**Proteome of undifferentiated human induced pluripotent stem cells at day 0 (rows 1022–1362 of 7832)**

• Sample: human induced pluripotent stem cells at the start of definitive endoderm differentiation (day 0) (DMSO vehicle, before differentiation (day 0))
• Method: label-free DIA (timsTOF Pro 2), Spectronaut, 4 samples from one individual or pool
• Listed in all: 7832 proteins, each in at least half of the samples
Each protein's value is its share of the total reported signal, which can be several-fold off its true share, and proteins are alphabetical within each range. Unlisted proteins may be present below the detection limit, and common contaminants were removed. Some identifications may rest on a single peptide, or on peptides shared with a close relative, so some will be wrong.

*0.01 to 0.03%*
• AACS Acetoacetyl-CoA synthetase
• ABCF1 ATP-binding cassette sub-family F member 1
• ACADM Medium-chain specific acyl-CoA dehydrogenase, mitochondrial
• ACIN1 Apoptotic chromatin condensation inducer in the nucleus
• ACO2 Aconitate hydratase, mitochondrial
• ACOT13 Acyl-coenzyme A thioesterase 13
• ACOT9 Acyl-coenzyme A thioesterase 9, mitochondrial
• ACSL4 Long-chain-fatty-acid--CoA ligase 4
• ACTL6A Actin-like protein 6A
• ACTR1B Beta-centractin
• ACTR2 Actin-related protein 2
• ACTR3B Actin-related protein 3B
• AGPS Alkyldihydroxyacetonephosphate synthase, peroxisomal
• AIMP1 Aminoacyl tRNA synthase complex-interacting multifunctional protein 1
• AKR7A2 Aflatoxin B1 aldehyde reductase member 2
• ALDH1B1 Aldehyde dehydrogenase X, mitochondrial
• ALDH2 Aldehyde dehydrogenase, mitochondrial
• ALDH3A2 Aldehyde dehydrogenase family 3 member A2
• ALPL Alkaline phosphatase, tissue-nonspecific isozyme
• ALYREF THO complex subunit 4
• ANP32E Acidic leucine-rich nuclear phosphoprotein 32 family member E
• AP1G1 AP-1 complex subunit gamma-1
• AP1M1 AP-1 complex subunit mu-1
• AP3B1 AP-3 complex subunit beta-1
• APMAP Adipocyte plasma membrane-associated protein
• ARHGAP1 Rho GTPase-activating protein 1
• ARID1A AT-rich interactive domain-containing protein 1A
• ARL8A ADP-ribosylation factor-like protein 8A
• ARPC1B Actin-related protein 2/3 complex subunit 1B
• ARPC2 Actin-related protein 2/3 complex subunit 2
• ARPC3 Actin-related protein 2/3 complex subunit 3
• ASRGL1 Isoaspartyl peptidase/L-asparaginase
• ATP5F1D ATP synthase F(1) complex subunit delta, mitochondrial
• ATP6AP2 Renin receptor
• ATP6V1A V-type proton ATPase catalytic subunit A
• ATXN10 Ataxin-10
• B4GALT4 Beta-1,4-galactosyltransferase 4
• BAG6 Large proline-rich protein BAG6
• BASP1 Brain acid soluble protein 1
• BCAT1 Branched-chain-amino-acid aminotransferase, cytosolic
• BCKDK Branched-chain alpha-ketoacid dehydrogenase kinase
• BLVRA Biliverdin reductase A
• BMS1 Ribosome biogenesis protein BMS1 homolog
• BRD4 Bromodomain-containing protein 4
• BZW1 eIF5-mimic protein 2
• CAPG Macrophage-capping protein
• CARM1 Histone-arginine methyltransferase CARM1
• CCN2 CCN family member 2
• CD2AP CD2-associated protein
• CDH3 Cadherin-3
• CDKAL1 Threonylcarbamoyladenosine tRNA methylthiotransferase
• CEPT1 Choline/ethanolaminephosphotransferase 1
• CHCHD2 Coiled-coil-helix-coiled-coil-helix domain-containing protein 2
• CHMP7 Charged multivesicular body protein 7
• CHORDC1 Cysteine and histidine-rich domain-containing protein 1
• CIAPIN1 Anamorsin
• CISD2 CDGSH iron-sulfur domain-containing protein 2
• CKAP4 Cytoskeleton-associated protein 4
• CLIC4 Chloride intracellular channel protein 4
• CLPX ATP-dependent clpX-like chaperone, mitochondrial
• CNN2 Calponin-2
• COPB1 Coatomer subunit beta
• COPG2 Coatomer subunit gamma-2
• COPS2 COP9 signalosome complex subunit 2
• COX6B1 Cytochrome c oxidase subunit 6B1
• COX6C Cytochrome c oxidase subunit 6C
• CRLF1 Cytokine receptor-like factor 1
• CRYZ Quinone oxidoreductase
• CSK Tyrosine-protein kinase CSK
• CTBP2 C-terminal-binding protein 2
• CXADR Coxsackievirus and adenovirus receptor
• CYC1 Cytochrome c1, heme protein, mitochondrial
• CYP51A1 Lanosterol 14-alpha demethylase
• DAD1 Dolichyl-diphosphooligosaccharide--protein glycosyltransferase subunit DAD1
• DDX23 Probable ATP-dependent RNA helicase DDX23
• DECR1 2,4-dienoyl-CoA reductase [(3E)-enoyl-CoA-producing], mitochondrial
• DHCR24 Delta(24)-sterol reductase
• DHX36 ATP-dependent DNA/RNA helicase DHX36
• DHX37 Probable ATP-dependent RNA helicase DHX37
• DIS3 Exosome complex exonuclease RRP44
• DKC1 H/ACA ribonucleoprotein complex subunit DKC1
• DLAT Dihydrolipoyllysine-residue acetyltransferase component of pyruvate dehydrogenase complex, mitochondrial
• DLST Dihydrolipoyllysine-residue succinyltransferase component of 2-oxoglutarate dehydrogenase complex, mitochondrial
• DNAJA3 DnaJ homolog subfamily A member 3, mitochondrial
• DNAJC7 DnaJ homolog subfamily C member 7
• DNMT1 DNA (cytosine-5)-methyltransferase 1
• DPP3 Dipeptidyl peptidase 3
• EFHD1 EF-hand domain-containing protein D1
• EIF1 Eukaryotic translation initiation factor 1
• EIF1AX Eukaryotic translation initiation factor 1A, X-chromosomal
• EIF2S2 Eukaryotic translation initiation factor 2 subunit 2
• EIF3E Eukaryotic translation initiation factor 3 subunit E
• EIF3I Eukaryotic translation initiation factor 3 subunit I
• EIF4A2 Eukaryotic initiation factor 4A-II
• EIF5B Eukaryotic translation initiation factor 5B
• ELAC2 Zinc phosphodiesterase ELAC protein 2
• EMC1 ER membrane protein complex subunit 1
• ENSA Alpha-endosulfine
• EPHX1 Epoxide hydrolase 1
• EXOSC2 Exosome complex component RRP4
• EXOSC6 Exosome complex component MTR3
• EXOSC9 Exosome complex component RRP45
• FADS2 Acyl-CoA 6-desaturase
• FGF2 Fibroblast growth factor 2
• FLOT2 Flotillin-2
• FTH1 Ferritin heavy chain
• GDI1 Rab GDP dissociation inhibitor alpha
• GFPT2 Glutamine--fructose-6-phosphate aminotransferase [isomerizing] 2
• GFUS GDP-L-fucose synthase
• GLUD1 Glutamate dehydrogenase 1, mitochondrial
• GLYR1 Cytokine-like nuclear factor N-PAC
• GNB2 Guanine nucleotide-binding protein G(I)/G(S)/G(T) subunit beta-2
• GOLGB1 Golgin subfamily B member 1
• GPX8 Probable glutathione peroxidase 8
• GRHPR Glyoxylate reductase/hydroxypyruvate reductase
• GSPT1 Eukaryotic peptide chain release factor GTP-binding subunit ERF3A
• HACD3 Very-long-chain (3R)-3-hydroxyacyl-CoA dehydratase 3
• HDGFL3 Hepatoma-derived growth factor-related protein 3
• HECTD1 E3 ubiquitin-protein ligase HECTD1
• HINT1 Adenosine 5'-monophosphoramidase HINT1
• HLTF Helicase-like transcription factor
• HNRNPH2 Heterogeneous nuclear ribonucleoprotein H2
• HNRNPLL Heterogeneous nuclear ribonucleoprotein L-like
• HPRT1 Hypoxanthine-guanine phosphoribosyltransferase
• HSD17B10 3-hydroxyacyl-CoA dehydrogenase type-2
• HUWE1 E3 ubiquitin-protein ligase HUWE1
• HYOU1 Hypoxia up-regulated protein 1
• IARS2 Isoleucine--tRNA ligase, mitochondrial
• IMPA2 Inositol monophosphatase 2
• IST1 IST1 homolog
• ITGB1 Integrin beta-1
• IVNS1ABP Influenza virus NS1A-binding protein
• IWS1 Protein IWS1 homolog
• JUP Junction plakoglobin
• KEAP1 Kelch-like ECH-associated protein 1
• KIF11 Kinesin-like protein KIF11
• KPNA3 Importin subunit alpha-4
• KPNA4 Importin subunit alpha-3
• LAMP1 Lysosome-associated membrane glycoprotein 1
• LIN28B Protein lin-28 homolog B
• LLGL1 Lethal(2) giant larvae protein homolog 1
• LRRC40 Leucine-rich repeat-containing protein 40
• LRRC74A Leucine-rich repeat-containing protein 74A
• LSM2 U6 snRNA-associated Sm-like protein LSm2
• LSM4 U6 snRNA-associated Sm-like protein LSm4
• MACROH2A1 Core histone macro-H2A.1
• MANF Mesencephalic astrocyte-derived neurotrophic factor
• MCCC2 Methylcrotonoyl-CoA carboxylase beta chain, mitochondrial
• ME2 NAD-dependent malic enzyme, mitochondrial
• MGST1 Microsomal glutathione S-transferase 1
• MOGS Mannosyl-oligosaccharide glucosidase
• MRE11 Double-strand break repair protein MRE11
• MRPL11 Large ribosomal subunit protein uL11m
• MRPL22 Large ribosomal subunit protein uL22m
• MRPL41 Large ribosomal subunit protein mL41
• MRTO4 mRNA turnover protein 4 homolog
• MT-ATP6 ATP synthase F(0) complex subunit a
• MTA2 Metastasis-associated protein MTA2
• MTA3 Metastasis-associated protein MTA3
• MTAP S-methyl-5'-thioadenosine phosphorylase
• MTCH2 Mitochondrial carrier homolog 2
• MTHFD1L Monofunctional C1-tetrahydrofolate synthase, mitochondrial
• MYEF2 Myelin expression factor 2
• MYG1 MYG1 exonuclease
• MYH11 Myosin-11
• MYO1B Unconventional myosin-Ib
• NAPA Alpha-soluble NSF attachment protein
• NAXE NAD(P)H-hydrate epimerase
• NCBP3 Nuclear cap-binding protein subunit 3
• NCLN BOS complex subunit NCLN
• NCSTN Nicastrin
• NDUFA13 NADH dehydrogenase [ubiquinone] 1 alpha subcomplex subunit 13
• NDUFA9 NADH dehydrogenase [ubiquinone] 1 alpha subcomplex subunit 9, mitochondrial
• NDUFAF2 NADH dehydrogenase [ubiquinone] 1 alpha subcomplex assembly factor 2
• NDUFS7 NADH dehydrogenase [ubiquinone] iron-sulfur protein 7, mitochondrial
• NECAP1 Adaptin ear-binding coat-associated protein 1
• NEDD8 Ubiquitin-like protein NEDD8
• NES Nestin
• NIF3L1 NIF3-like protein 1
• NME1 Nucleoside diphosphate kinase A
• NOC2L Nucleolar complex protein 2 homolog
• NOL7 U3 small nucleolar RNA-associated protein NOL7
• NOLC1 Nucleolar and coiled-body phosphoprotein 1
• NOP16 Nucleolar protein 16
• NOP2 28S rRNA (cytosine(4447)-C(5))-methyltransferase
• NSDHL Sterol-4-alpha-carboxylate 3-dehydrogenase, decarboxylating
• NSF Vesicle-fusing ATPase
• NUBP2 Cytosolic Fe-S cluster assembly factor NUBP2
• NUP107 Nuclear pore complex protein Nup107
• NUP155 Nuclear pore complex protein Nup155
• NUP214 Nuclear pore complex protein Nup214
• NUP37 Nucleoporin Nup37
• NUP43 Nucleoporin Nup43
• OPLAH 5-oxoprolinase
• OSBPL1A Oxysterol-binding protein-related protein 1
• PAF1 RNA polymerase II-associated factor 1 homolog
• PAFAH1B3 Platelet-activating factor acetylhydrolase IB subunit alpha1
• PAK1 Serine/threonine-protein kinase PAK 1
• PAK2 Serine/threonine-protein kinase PAK 2
• PAPOLA Poly(A) polymerase alpha
• PAPSS1 Bifunctional 3'-phosphoadenosine 5'-phosphosulfate synthase 1
• PCCB Propionyl-CoA carboxylase beta chain, mitochondrial
• PCK2 Phosphoenolpyruvate carboxykinase [GTP], mitochondrial
• PDCD11 Protein RRP5 homolog
• PDCD6 Programmed cell death protein 6
• PEPD Xaa-Pro dipeptidase
• PFDN2 Prefoldin subunit 2
• PFDN6 Prefoldin subunit 6
• PFKFB3 6-phosphofructo-2-kinase/fructose-2,6-bisphosphatase 3
• PFKM ATP-dependent 6-phosphofructokinase, muscle type
• PFKP ATP-dependent 6-phosphofructokinase, platelet type
• PHF6 PHD finger protein 6
• PHYKPL 5-phosphohydroxy-L-lysine phospho-lyase
• PIAS2 E3 SUMO-protein ligase PIAS2
• PLEC Plectin
• PLIN3 Perilipin-3
• PNP Purine nucleoside phosphorylase
• POLDIP3 Polymerase delta-interacting protein 3
• POLR1B DNA-directed RNA polymerase I subunit RPA2
• POLR2H DNA-directed RNA polymerases I, II, and III subunit RPABC3
• PPM1B Protein phosphatase 1B
• PPP1CA Serine/threonine-protein phosphatase PP1-alpha catalytic subunit
• PPP2R5D Serine/threonine-protein phosphatase 2A 56 kDa regulatory subunit delta isoform
• PPP3CA Protein phosphatase 3 catalytic subunit alpha
• PREP Prolyl endopeptidase
• PRMT5 Protein arginine N-methyltransferase 5
• PRPF31 U4/U6 small nuclear ribonucleoprotein Prp31
• PSMA6 Proteasome subunit alpha type-6
• PSMB6 Proteasome subunit beta type-6
• PSMD14 26S proteasome non-ATPase regulatory subunit 14
• PSMD7 26S proteasome non-ATPase regulatory subunit 7
• PSME2 Proteasome activator complex subunit 2
• PTMA Prothymosin alpha
• PUS7 Pseudouridylate synthase 7 homolog
• PYCR1 Pyrroline-5-carboxylate reductase 1, mitochondrial
• PYGB Glycogen phosphorylase, brain form
• PYGL Glycogen phosphorylase, liver form
• QKI KH domain-containing RNA-binding protein QKI
• QTRT1 Queuine tRNA-ribosyltransferase catalytic subunit 1
• RAB14 Ras-related protein Rab-14
• RAB1A Ras-related protein Rab-1A
• RAB5A Ras-related protein Rab-5A
• RAB5C Ras-related protein Rab-5C
• RABL3 Rab-like protein 3
• RABL6 Rab-like protein 6
• RAD1 Cell cycle checkpoint protein RAD1
• RAD21 Double-strand-break repair protein rad21 homolog
• RBM12 RNA-binding protein 12
• RBM4 RNA-binding protein 4
• RCN1 Reticulocalbin-1
• RECQL ATP-dependent DNA helicase Q1
• RICTOR Rapamycin-insensitive companion of mTOR
• RIF1 Telomere-associated protein RIF1
• RIOK2 Serine/threonine-protein kinase RIO2
• RPAP3 RNA polymerase II-associated protein 3
• RPL19 Large ribosomal subunit protein eL19
• RPL36A Large ribosomal subunit protein eL42
• RPL7L1 Ribosomal protein uL30-like
• RPS27 Small ribosomal subunit protein eS27
• RRM2B Ribonucleoside-diphosphate reductase subunit M2 B
• SAFB2 Scaffold attachment factor B2
• SAR1A Small COPII coat GTPase SAR1A
• SART3 Spliceosome associated factor 3, U4/U6 recycling protein
• SCCPDH Saccharopine dehydrogenase-like oxidoreductase
• SCYL1 N-terminal kinase-like protein
• SEC24C Protein transport protein Sec24C
• SEC31A Protein transport protein Sec31A
• SETD3 Actin-histidine N-methyltransferase
• SLC7A3 Cationic amino acid transporter 3
• SLTM SAFB-like transcription modulator
• SMARCA1 SWI/SNF-related matrix-associated actin-dependent regulator of chromatin subfamily A member 1
• SMARCA5 SWI/SNF-related matrix-associated actin-dependent regulator of chromatin subfamily A member 5
• SMARCC1 SWI/SNF complex subunit SMARCC1
• SMC1A Structural maintenance of chromosomes protein 1A
• SMC4 Structural maintenance of chromosomes protein 4
• SMU1 WD40 repeat-containing protein SMU1
• SNX1 Sorting nexin-1
• SNX5 Sorting nexin-5
• SOD2 Superoxide dismutase [Mn], mitochondrial
• SON Protein SON
• SORD Sorbitol dehydrogenase
• SPG7 Mitochondrial inner membrane m-AAA protease component paraplegin
• SPIN2A/SPIN2B Spindlin-2A
• SRI Sorcin
• SRP68 Signal recognition particle subunit SRP68
• SRRM1 Serine/arginine repetitive matrix protein 1
• SUPT4H1 Transcription elongation factor SPT4
• SYCP2L Synaptonemal complex protein 2-like
• TBCD Tubulin-specific chaperone D
• TFG Protein TFG
• THOC1 THO complex subunit 1
• THOC3 THO complex subunit 3
• THRAP3 Thyroid hormone receptor-associated protein 3
• THY1 Thy-1 membrane glycoprotein
• TIA1 Cytotoxic granule associated RNA binding protein TIA1
• TIMM13 Mitochondrial import inner membrane translocase subunit Tim13
• TIMM23 Mitochondrial import inner membrane translocase subunit Tim23
• TLE4 Transducin-like enhancer protein 4
• TMOD3 Tropomodulin-3
• TMSB10 Thymosin beta-10
• TMX2 Thioredoxin-related transmembrane protein 2
• TNKS1BP1 182 kDa tankyrase-1-binding protein
• TNPO2 Transportin-2
• TNPO3 Transportin-3
• TOMM34 Mitochondrial import receptor subunit TOM34
• TP53BP1 TP53-binding protein 1
• TPM1 Tropomyosin alpha-1 chain
• TPT1 Translationally-controlled tumor protein
• TRIM2 Tripartite motif-containing protein 2
• TRIM21 E3 ubiquitin-protein ligase TRIM21
• TSR1 Pre-rRNA-processing protein TSR1 homolog
• TUBB3 Tubulin beta-3 chain
• TXNDC12 Thioredoxin domain-containing protein 12
• TYMS Thymidylate synthase
• UBAP2 Ubiquitin-associated protein 2
• UBE2E1 Ubiquitin-conjugating enzyme E2 E1
• UBE2L3 Ubiquitin-conjugating enzyme E2 L3
• UBE2O (E3-independent) E2 ubiquitin-conjugating enzyme
• UBE2V2 Ubiquitin-conjugating enzyme E2 variant 2
• UBTF Nucleolar transcription factor 1
• UCHL3 Ubiquitin carboxyl-terminal hydrolase isozyme L3
• UMPS Uridine 5'-monophosphate synthase
• UNC119B Protein unc-119 homolog B
• UNC45A Protein unc-45 homolog A
• UQCRC1 Cytochrome b-c1 complex subunit 1, mitochondrial
• UQCRC2 Cytochrome b-c1 complex subunit 2, mitochondrial
• USP39 Ubiquitin carboxyl-terminal hydrolase 39
• USP5 Ubiquitin carboxyl-terminal hydrolase 5
• UTP18 U3 small nucleolar RNA-associated protein 18 homolog
• UTP4 U3 small nucleolar RNA-associated protein 4 homolog
• UTRN Utrophin
• VIRMA Protein virilizer homolog
• VPS4A Vacuolar protein sorting-associated protein 4A
• VPS52 Vacuolar protein sorting-associated protein 52 homolog
• VRTN Vertnin
• WDR36 WD repeat-containing protein 36
• XPO7 Exportin-7
• YBX3 Y-box-binding protein 3
• YTHDF2 YTH domain-containing family protein 2
• ZC3HAV1 Zinc finger CCCH-type antiviral protein 1
• ZNF326 DBIRD complex subunit ZNF326